## EXOC6B Exocyst complex component 6B in Homo sapiens [Q9Y2D4] (entries 1 to 241 of 483)

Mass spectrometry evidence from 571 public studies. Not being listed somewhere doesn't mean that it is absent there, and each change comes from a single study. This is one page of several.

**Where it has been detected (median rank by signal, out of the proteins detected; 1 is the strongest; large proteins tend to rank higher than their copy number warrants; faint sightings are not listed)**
- organotypic epidermis | rank 900 of 6700 (1 study)
- kidney tubular epithelial cells | rank 1300 of 9200 (1 study)
- ABC-1 cells | rank 810 of 3300 (1 study)
- head and neck squamous cell carcinoma tumor | rank 1400 of 9200 (1 study)
- U-87 MG cells | rank 1400 of 7400 (3 studies, 560 to 2800)
- HFFF-TERT fibroblasts (Homo sapiens with Human betaherpesvirus 5) | rank 1400 of 7000 (2 studies, 1300 to 1500)
- valve interstitial cells | rank 1500 of 7600 (1 study)
- placenta barrier model | rank 1500 of 7000 (1 study)
- HFFF-TERT fibroblasts (Homo sapiens with human cytomegalovirus) | rank 1400 of 5800 (1 study)
- skeletal muscle myotubes | rank 1100 of 3300 (1 study)
- synovial membrane | rank 1600 of 7000 (1 study)
- white matter | rank 1400 of 4700 (2 studies, 310 to 2400)
- iPSC-derived neural cells | rank 1800 of 8300 (1 study)
- prefrontal cortex | rank 1800 of 8500 (1 study)
- osteoblasts | rank 1800 of 7100 (1 study)
- HaCaT cells (Homo sapiens with Human alphaherpesvirus 1) | rank 1700 of 5800 (1 study)
- bronchial epithelial cells (Homo sapiens with Severe acute respiratory syndrome-related coronavirus) | rank 1600 of 5400 (1 study)
- glioblastoma cells | rank 1800 of 6800 (4 studies, 1400 to 2700)
- bronchial epithelial cells (Homo sapiens with Severe acute respiratory syndrome coronavirus 2) | rank 1600 of 5400 (1 study)
- cortical organoids | rank 1600 of 4900 (4 studies, 1100 to 1700)
- bronchial epithelial cells | rank 1700 of 5500 (1 study)
- BJ-5ta cells | rank 1800 of 6400 (1 study)
- gingival fibroblasts (Homo sapiens with Human alphaherpesvirus 1) | rank 1600 of 5200 (1 study)
- CA1 region of hippocampus | rank 1700 of 5300 (1 study)
- limbal epithelial stem cells | rank 1500 of 4100 (1 study)
- synovial fibroblasts | rank 1800 of 6000 (1 study)
- entorhinal cortex | rank 1600 of 4800 (1 study)
- fibroblasts (Homo sapiens with Murine respirovirus) | rank 2000 of 7300 (1 study)
- NCI-H1568 cells | rank 2000 of 7200 (1 study)
- D283 Med cells | rank 2300 of 9600 (1 study)
- Tig120 fibroblasts | rank 1400 of 3500 (1 study)
- mesenchymal stem cells | rank 1900 of 6300 (3 studies, 1100 to 2300)
- iPSC-derived astrocytes (Homo sapiens with JC polyomavirus) | rank 2100 of 7600 (1 study)
- mesangial cells | rank 2000 of 6800 (1 study)
- TIG-3 cells | rank 1900 of 6700 (1 study)
- foreskin fibroblasts | rank 1700 of 4900 (2 studies, 1600 to 1700)
- Purkinje cells | rank 1400 of 3400 (1 study)
- iPSC-derived neuronal cells | rank 2100 of 7600 (1 study)
- nasal mucosa | rank 1500 of 4000 (1 study)
- cardiac endothelial cells | rank 2200 of 8400 (1 study)
- SaOS-2 cells | rank 2000 of 7000 (1 study)
- aortic smooth muscle cells | rank 1800 of 5300 (1 study)
- perirhinal cortex | rank 1700 of 4900 (1 study)
- embryoid bodies | rank 2100 of 7200 (1 study)
- BT-20 cells | rank 2300 of 8100 (1 study)
- cultured adipocytes | rank 2000 of 6000 (1 study)
- cancer-associated fibroblasts | rank 2100 of 6700 (2 studies, 1600 to 2600)
- cholangiocytes | rank 2200 of 7500 (1 study)
- MDA-MB-468 cells | rank 2000 of 6200 (4 studies, 1900 to 3200)
- fibroblasts (Homo sapiens with human cytomegalovirus) | rank 2100 of 6600 (1 study)
- blood platelets | rank 1600 of 3700 (2 studies, 1400 to 1800)
- BJ fibroblasts | rank 1300 of 2500 (1 study)
- HFFF-TERT fibroblasts | rank 2200 of 6900 (2 studies, 2100 to 2300)
- SK-BR-3 cells | rank 2000 of 5600 (1 study)
- A-498 cells | rank 2300 of 7400 (1 study)
- stem cell-derived cerebral organoids | rank 2000 of 5600 (1 study)
- HFFF-TERT fibroblasts (Homo sapiens with Vaccinia virus) | rank 2300 of 6900 (2 studies, 2200 to 2400)
- dermal fibroblasts | rank 2100 of 5800 (7 studies, 1100 to 3100)
- temporal cortex | rank 1900 of 4800 (2 studies, 1700 to 2100)
- iPSC-derived neurons | rank 2300 of 6900 (5 studies, 2200 to 4500)
- OVCAR-8 cells | rank 2200 of 6300 (2 studies, 1900 to 2500)
- frontal cortex | rank 2000 of 5100 (2 studies)
- induced neurons | rank 2400 of 7600 (3 studies, 1100 to 2500)
- NCI-H660 cells | rank 2700 of 9500 (1 study)
- heart left ventricle | rank 2300 of 6800 (2 studies, 2100 to 2400)
- differentiated neural progenitor cells | rank 2200 of 5900 (1 study)
- adipose tissue mast cells | rank 1500 of 3000 (1 study)
- cerebral organoids | rank 2300 of 6800 (5 studies, 2000 to 3300)
- iPSC-derived retinal pigment epithelium | rank 2500 of 7600 (1 study)
- skin mast cells | rank 1500 of 2900 (1 study)
- iPSC-derived macrophages | rank 2400 of 7200 (2 studies, 2000 to 2900)
- RT-112 cells | rank 1500 of 2600 (1 study)
- LM2 cells | rank 2500 of 7400 (1 study)
- H441 cells | rank 2500 of 7700 (2 studies, 1900 to 3200)
- SCaBER cells | rank 2100 of 5400 (1 study)
- HFF-1 cells | rank 2100 of 5400 (3 studies, 1700 to 2500)
- cerebral cortex | rank 2200 of 5500 (4 studies, 320 to 3500)
- adrenal gland | rank 2400 of 6900 (2 studies, 2000 to 2800)
- T24 cells | rank 2600 of 7700 (2 studies, 1800 to 3300)
- platelets | rank 1700 of 3500 (3 studies, 1700 to 2400)
- blood outgrowth endothelial cells | rank 2700 of 8300 (1 study)
- SW1990 cells | rank 2500 of 7000 (1 study)
- skin organoid epidermis | rank 2500 of 7100 (1 study)
- substantia nigra | rank 2100 of 5000 (2 studies, 1700 to 2500)
- UPMM3 cells | rank 1700 of 3200 (1 study)
- fibroblasts | rank 2500 of 7000 (4 studies, 2000 to 3700)
- myotubes | rank 2100 of 4800 (1 study)
- hTERT RPE-1 cells | rank 2500 of 7100 (3 studies, 1900 to 4100)
- iPSC-derived cardioids | rank 2000 of 4600 (1 study)
- induced hepatocytes | rank 2300 of 5900 (1 study)
- pancreatic tumor | rank 2700 of 8200 (2 studies, 2500 to 2900)
- ARPE-19 cells | rank 2400 of 6600 (2 studies, 1600 to 3200)
- lung endothelial cells | rank 2800 of 8500 (1 study)
- right atrial appendage | rank 1900 of 3900 (1 study)
- iPSC-derived cardiac cells | rank 2500 of 6800 (1 study)
- OKF6/TERT1 cells | rank 2000 of 4100 (1 study)
- hepatic stellate cells | rank 2500 of 6400 (1 study)
- T-ALL cells | rank 2700 of 7500 (1 study)
- iPSC-derived dopaminergic neurons | rank 2900 of 8800 (1 study)
- kidney cortex | rank 2400 of 6200 (1 study)
- UPMM2 cells | rank 1700 of 3000 (1 study)
- articular chondrocytes | rank 2700 of 7200 (1 study)
- myospheres | rank 1500 of 2500 (1 study)
- kidney endothelial cells | rank 2900 of 8500 (1 study)
- medulloblastoma | rank 2700 of 7700 (2 studies, 2500 to 3000)
- iPSC-derived astrocytes | rank 2600 of 6800 (4 studies, 1100 to 3400)
- U2OS cells | rank 2600 of 6700 (12 studies, middle half 2400 to 3400)
- embryonic stem cells | rank 2800 of 8100 (4 studies, 1800 to 3800)
- HCCLM3 cells | rank 2400 of 5800 (1 study)
- left atrium | rank 2300 of 5300 (1 study)
- aortic endothelial cells | rank 2900 of 8600 (1 study)
- liver endothelial cells | rank 2900 of 8400 (1 study)
- HPAC cells | rank 2500 of 6100 (1 study)
- melanoma | rank 2800 of 7400 (2 studies, 1600 to 4000)
- epidermis of skin equivalent | rank 1900 of 3700 (1 study)
- iPSC-derived cortical neurons | rank 2400 of 5500 (2 studies, 1400 to 3400)
- SK-MEL-28 cells | rank 3400 of 11000 (1 study)
- pancreatic islets | rank 2700 of 6900 (1 study)
- LX-2 cells | rank 2800 of 7300 (2 studies, 2300 to 3200)
- dermal microvascular endothelial cells | rank 2600 of 6700 (2 studies, 2400 to 2900)
- HaCaT cells | rank 2700 of 7100 (4 studies, 1600 to 3100)
- KYSE-270 cells | rank 3000 of 8300 (1 study)
- MNT-1 cells | rank 2500 of 5800 (2 studies, 2100 to 2800)
- right atrium | rank 2400 of 5200 (2 studies, 2200 to 2500)
- NCI-H1975 cells | rank 2900 of 7900 (1 study)
- induced pluripotent stem cells | rank 2900 of 7800 (12 studies, middle half 2300 to 3100)
- skin-derived mast cells | rank 2100 of 4100 (1 study)
- tumor | rank 2600 of 6200 (1 study)
- coronary artery smooth muscle cells | rank 2000 of 3600 (2 studies, 1700 to 2300)
- bone marrow mesenchymal stromal cells | rank 2300 of 4800 (2 studies, 2000 to 2600)
- medulloblastoma tumor | rank 3000 of 8300 (1 study)
- N/TERT keratinocytes | rank 2300 of 4700 (1 study)
- SK-MEL-2 cells | rank 3000 of 8000 (1 study)
- skin tumor | rank 2700 of 6500 (1 study)
- PC-3 cells | rank 2700 of 6600 (8 studies, middle half 2200 to 3000)
- KGN cells | rank 2100 of 4100 (3 studies, 2000 to 2200)
- 1321N1 cells | rank 3500 of 11000 (1 study)
- iPSC-derived cardiomyocytes | rank 2700 of 6400 (4 studies, 2300 to 3100)
- myoblasts | rank 2000 of 3400 (1 study)
- telencephalic organoids | rank 2600 of 5900 (1 study)
- pericytes | rank 2700 of 6500 (1 study)
- cerebellum | rank 1900 of 3300 (1 study)
- craniopharyngioma | rank 2500 of 5300 (1 study)
- mammary epithelial and breast cancer cell lines | rank 2200 of 4300 (1 study)
- lentoid bodies | rank 3200 of 8700 (1 study)
- skin fibroblasts | rank 2200 of 4100 (7 studies, 1800 to 3700)
- endothelial colony forming cells | rank 3100 of 8300 (1 study)
- premotor cortex | rank 2100 of 3700 (1 study)
- brain endothelial cells | rank 3200 of 8500 (1 study)
- granulosa cells | rank 2400 of 4600 (1 study)
- urothelial cells | rank 3000 of 7500 (1 study)
- UPMD2 cells | rank 2000 of 3200 (1 study)
- kidney | rank 2800 of 6400 (1 study)
- epidermis | rank 1800 of 2600 (1 study)
- liver sinusoidal endothelial cells | rank 2900 of 6800 (1 study)
- Ewing sarcoma xenograft tumors (Homo sapiens with Mus musculus) | rank 2600 of 5600 (1 study)
- A549 cells (Homo sapiens with Influenza A virus) | rank 3300 of 8800 (2 studies, 2400 to 4100)
- Mast97 cells | rank 3300 of 8700 (1 study)
- bone marrow mesenchymal stem cells | rank 2600 of 5500 (2 studies)
- HFF-1 cells (Homo sapiens with Human betaherpesvirus 5) | rank 2500 of 5100 (1 study)
- HFFF2 cells | rank 2900 of 6700 (1 study)
- MAST109 cells | rank 3300 of 8700 (1 study)
- iPSC-derived myoblasts | rank 2700 of 5700 (1 study)
- MCF10A cells | rank 3000 of 7200 (5 studies, 2000 to 4200)
- adipocytes | rank 2200 of 3700 (2 studies, 1800 to 2500)
- BLM cells | rank 3100 of 7700 (1 study)
- pluripotent stem cell-derived neurons | rank 2300 of 4100 (1 study)
- brown adipocytes | rank 2000 of 3100 (1 study)
- exocrine pancreas | rank 2900 of 6700 (1 study)
- pancreatic neuroendocrine neoplasm | rank 3000 of 7000 (1 study)
- cervical squamous cell carcinoma cells | rank 2900 of 6300 (1 study)
- urothelial cells (Homo sapiens with BK polyomavirus) | rank 3100 of 7500 (1 study)
- myoblasts (Homo sapiens with Zika virus) | rank 2100 of 3300 (1 study)
- osteosarcoma cells | rank 3000 of 7100 (1 study)
- olfactory neuroepithelial cells | rank 2000 of 2900 (1 study)
- Hs 578T cells | rank 2700 of 5600 (2 studies, 2000 to 3400)
- MDA-MB-231-LM2 cells | rank 2700 of 5600 (1 study)
- iPSC-derived endothelial cells | rank 3000 of 6700 (1 study)
- kidney tubules | rank 2600 of 5000 (1 study)
- hippocampus | rank 2400 of 4200 (3 studies, 1700 to 2500)
- keratinocytes | rank 2300 of 4000 (5 studies, 1500 to 2400)
- KCNR cells | rank 3400 of 8700 (1 study)
- OMM2.5 cells | rank 2100 of 3400 (1 study)
- 92-1 cells | rank 2000 of 2900 (1 study)
- testis | rank 2800 of 5700 (1 study)
- lung microvascular endothelial cells | rank 2500 of 4600 (1 study)
- giant cell tumor of bone cells | rank 3100 of 7000 (1 study)
- GAMG cells | rank 3100 of 7000 (2 studies, 2800 to 3300)
- left ventricle | rank 2600 of 5000 (5 studies, 2000 to 3400)
- 22Rv1 cells | rank 3000 of 6700 (3 studies, 2200 to 4500)
- MRC-5 cells | rank 2200 of 3500 (1 study)
- brain | rank 2600 of 5100 (3 studies, 2200 to 2600)
- NCI-H929 cells | rank 3400 of 8500 (1 study)
- colorectal cancer organoids | rank 3000 of 6400 (1 study)
- breast | rank 3000 of 6600 (2 studies, 2800 to 3300)
- midbrain organoids | rank 3000 of 6300 (1 study)
- pericytes (Homo sapiens with Human immunodeficiency virus 1 with Severe acute respiratory syndrome coronavirus 2) | rank 3000 of 6500 (1 study)
- brainstem | rank 2400 of 4000 (1 study)
- dental pulp stem cells | rank 2500 of 4400 (1 study)
- intestinal epithelial cell monolayers | rank 2800 of 5500 (1 study)
- SKOV3-IP1 cells | rank 3000 of 6300 (1 study)
- EA.hy926 cells | rank 3300 of 7900 (2 studies, 3300 to 3400)
- GSC456 glioblastoma stem cells | rank 3200 of 7000 (1 study)
- MEL202 R625G-DEG cells | rank 3400 of 7900 (1 study)
- SK-OV-3 cells | rank 2600 of 4800 (1 study)
- pericytes (Homo sapiens with Severe acute respiratory syndrome coronavirus 2) | rank 3100 of 6500 (1 study)
- SCC13 cells | rank 2500 of 4400 (1 study)
- esophagus | rank 2900 of 5900 (2 studies, 2300 to 3500)
- PSN1 cells | rank 3600 of 8900 (1 study)
- Caco-2 cells | rank 3100 of 6800 (3 studies, 2400 to 4300)
- coronary artery endothelial cells | rank 2600 of 4800 (1 study)
- BT-549 cells | rank 3200 of 7200 (2 studies, 2300 to 4100)
- sensorimotor cortex | rank 2200 of 3200 (1 study)
- meibomian gland carcinoma cells | rank 2300 of 3800 (1 study)
- NCI-H292 cells | rank 2900 of 6000 (1 study)
- skin | rank 2600 of 4700 (5 studies, 1700 to 3100)
- middle temporal gyrus | rank 2200 of 3200 (1 study)
- SNU-387 cells | rank 3000 of 6300 (2 studies, 1800 to 4300)
- myocardium | rank 3000 of 6000 (1 study)
- retinal pigment epithelium | rank 3200 of 7100 (1 study)
- double-positive cells | rank 2900 of 5800 (1 study)
- stem cell-derived cardiomyocyte aggregates | rank 2400 of 4000 (1 study)
- lung | rank 3300 of 7300 (4 studies, 2100 to 3800)
- HUVEC | rank 3100 of 6500 (5 studies, 2500 to 3600)
- kidney tubulointerstitium | rank 3200 of 6800 (1 study)
- astrocytes (Homo sapiens with Severe acute respiratory syndrome coronavirus 2) | rank 2900 of 5600 (1 study)
- RKO cells | rank 3300 of 7300 (3 studies, 1800 to 3800)
- cardiac organoids | rank 2800 of 5200 (2 studies, 2400 to 3200)
- astrocytes | rank 2900 of 5600 (1 study)
- SUM159PT cells | rank 3100 of 6400 (3 studies, 1700 to 4000)
- trophoblast stem cells | rank 2800 of 5200 (2 studies, 1800 to 3900)
- neurons | rank 3000 of 5800 (1 study)
- thoracic aorta | rank 3200 of 6800 (1 study)
- 1BR3-hTERT cells | rank 3400 of 7400 (1 study)
- Jurkat cells | rank 3300 of 7100 (10 studies, middle half 3100 to 3800)
- urothelial tumoroids | rank 2500 of 3800 (1 study)
- pancreas | rank 3200 of 6300 (2 studies, 3100 to 3200)
- bone marrow mesenchymal progenitor cells | rank 2300 of 3500 (1 study)
- endothelial cells | rank 2600 of 4300 (1 study)
- Ishikawa cells | rank 3300 of 6800 (1 study)
- cancer cell lines | rank 3400 of 6900 (2 studies, 2100 to 4600)